## Omg (Oligodendrocyte-myelin glycoprotein), Mus musculus

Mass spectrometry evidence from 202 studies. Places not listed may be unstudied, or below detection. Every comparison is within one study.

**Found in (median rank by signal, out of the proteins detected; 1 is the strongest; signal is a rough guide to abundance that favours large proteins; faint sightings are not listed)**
cerebrospinal fluid  rank 170 of 900 (8 studies, middle half 110 to 200)
midbrain  rank 420 of 5100 (1 study)
striatum  rank 430 of 4700 (11 studies, middle half 390 to 480)
corpus callosum  rank 480 of 5100 (2 studies, 350 to 600)
hypothalamus  rank 500 of 3900 (9 studies, middle half 320 to 630)
spinal cord  rank 470 of 3300 (6 studies, 350 to 1100)
cortex  rank 480 of 3400 (4 studies, 360 to 610)
hippocampal CA pyramidal cell layer  rank 540 of 3800 (1 study)
ventral tegmental area  rank 500 of 3200 (1 study)
brain interstitial fluid  rank 210 of 510 (1 study)
cerebellum  rank 570 of 3600 (11 studies, middle half 520 to 840)
frontal cortex  rank 620 of 4200 (3 studies, 440 to 950)
hippocampus  rank 610 of 4100 (47 studies, middle half 440 to 850)
brainstem  rank 680 of 5000 (2 studies, 250 to 1100)
cerebral cortex  rank 650 of 4500 (15 studies, middle half 450 to 690)
prefrontal cortex  rank 790 of 5600 (4 studies, 610 to 1600)
brain  rank 750 of 4400 (45 studies, middle half 480 to 1200)
motor cortex  rank 540 of 2100 (1 study)
hippocampal graft (Homo sapiens with Mus musculus)  rank 1100 of 7600 (1 study)
thalamus  rank 940 of 5200 (2 studies, 730 to 1100)
medial prefrontal cortex  rank 680 of 2400 (1 study)
nucleus accumbens  rank 620 of 1900 (3 studies, 580 to 660)
medial forebrain bundle  rank 640 of 1500 (1 study)
dentate gyrus granule cell layer  rank 1000 of 3700 (1 study)
circle of Willis  rank 1100 of 4000 (1 study)
dentate gyrus  rank 1100 of 3800 (2 studies, 360 to 1800)
ventral mesencephalon  rank 680 of 1500 (1 study)
olfactory bulb  rank 1300 of 3600 (3 studies, 550 to 1600)
hippocampal slice culture  rank 930 of 1800 (1 study)
caudate putamen  rank 870 of 1500 (1 study)
astrocytes  rank 2200 of 6200 (1 study)
cortical neurons  rank 2400 of 6900 (3 studies, 1700 to 3500)
cerebral microvessels  rank 1400 of 2300 (1 study)
mixed forebrain culture  rank 1800 of 3300 (1 study)
brain endothelial cells  rank 2600 of 5500 (1 study)
hippocampal neurons  rank 3100 of 7300 (2 studies, 2400 to 3800)
retina  rank 3100 of 6900 (2 studies, 2800 to 3400)
forebrain  rank 2900 of 4700 (2 studies, 710 to 5100)
microglia  rank 3800 of 6100 (4 studies, 2400 to 5200)
kidney  rank 5000 of 11000 (1 study)
primary neurons  rank 6100 of 9200 (1 study)

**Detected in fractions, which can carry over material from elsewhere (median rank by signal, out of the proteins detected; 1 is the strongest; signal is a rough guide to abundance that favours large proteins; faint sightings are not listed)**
hippocampus, P2 membrane fraction  rank 160 of 2900 (1 study)
cerebral cortex, synaptosomes  rank 330 of 8100 (1 study)
hippocampus, synaptosomes  rank 290 of 4000 (4 studies, 190 to 380)
cerebral cortex, synaptic membranes  rank 180 of 1100 (1 study)
cerebral cortex, cytosol  rank 500 of 8200 (1 study)
frontal cortex, synaptosomes  rank 320 of 2800 (1 study)
striatum, synaptosomes  rank 560 of 7800 (1 study)
hippocampus, cytosol  rank 660 of 7800 (1 study)
brain, myelin  rank 240 of 1000 (1 study)
striatum synaptosomes, synaptosomes  rank 380 of 2500 (1 study)
inferior colliculus, synaptosome-enriched P2 fraction  rank 560 of 4700 (1 study)
spinal cord, insoluble fraction  rank 500 of 3800 (1 study)
hippocampus, autophagic vesicles  rank 360 of 1800 (1 study)
synaptosomes  rank 480 of 3000 (1 study)
brain, extracellular vesicles  rank 380 of 1600 (2 studies, 210 to 540)
brain, membranes  rank 630 of 3900 (3 studies, 120 to 670)
brain and spinal cord, myelin  rank 770 of 4400 (1 study)
brain, mitochondria  rank 620 of 2700 (2 studies, 600 to 630)
brain, synaptic vesicles  rank 750 of 3100 (1 study)
striatum, synaptic membranes  rank 740 of 3000 (1 study)
cortical neuron neurites, neurites  rank 970 of 4500 (1 study)
brain, synaptoneurosomes  rank 1000 of 4300 (1 study)
cerebral cortex, synaptoneurosomes  rank 1200 of 5500 (2 studies, 550 to 1800)
cortical neuron soma, soma  rank 1400 of 5800 (1 study)

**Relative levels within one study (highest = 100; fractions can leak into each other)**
brain 100, kidney 7, liver 5
brain 100, liver 24, kidney 18
brain 100
dorsal spinal cord 100, dorsal root ganglion 2, sciatic nerve 1

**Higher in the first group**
4 weeks vs 1 week of age [brain of C57BL/6J mice]: 6.9-fold (n=9)
pexidartinib (PLX3397) microglia depletion vs untreated control [cerebrospinal fluid of 3-month-old C57BL/6J mice]: 1.8-fold (n=9)

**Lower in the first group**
18 months vs 3 months of age, A30P transgenic [cerebrospinal fluid of mice]: 1.5-fold (n=6)
heterozygous Chchd10 mutant knock-in vs wild type [heart tissue of mice]: 1.7-fold (n=4)
APP NL-G-F knock-in vs wild type, 12 months old [CD11b-positive microglia isolated from cerebrum of mice]: 2.4-fold (n=3)

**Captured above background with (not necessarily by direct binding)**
photosensitizer compound 2 vs control compound [cerebellum homogenates of 5-week-old mice]: 5.8-fold (n=3)
light irradiation (100 mA) vs no light [biotin-labeled proteins enriched from mouse cerebellum after in vivo photo-proximity labeling with GRID2 nanobody Nb381-DBF and labeling reagent 2]: quantified only in light 100 mA (n=2)
light irradiation (100 mA) vs no light [biotin-labeled proteins enriched from mouse cerebellum after in vivo photo-proximity labeling with GRID2 nanobody Nb381-DBF and labeling reagent 3 (Hyd-PEG4-dBt)]: 2.6-fold (n=2)
anti-IgLON5 antibody-induced IgLON5 cluster proximity labeling vs control IgG labeling [primary hippocampal neurons from wild-type neonatal mice cultured to DIV12, biotinylated by antibody-guided proximity labeling]: 14-fold (n=4)

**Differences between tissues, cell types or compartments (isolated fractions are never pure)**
brain capillary fraction vs whole brain lysate [Mus musculus]: quantified only in whole brain (n=4)
isolated brain endothelial cells vs full brain tissue [Mus musculus]: 1.6-fold lower (n=4)
dentate gyrus granule cells vs CA pyramidal cells [Mus musculus]: 2-fold lower (n=2)
dorsal spinal cord vs dorsal root ganglia [Mus musculus]: 57-fold higher (n=6)
kidney vs brain [Mus musculus]: 14-fold lower (n=2)
kidney vs brain [Mus musculus]: 5.7-fold lower (n=2)
liver vs brain [Mus musculus]: 19-fold lower (n=2)
liver vs brain [Mus musculus]: 4.2-fold lower (n=2)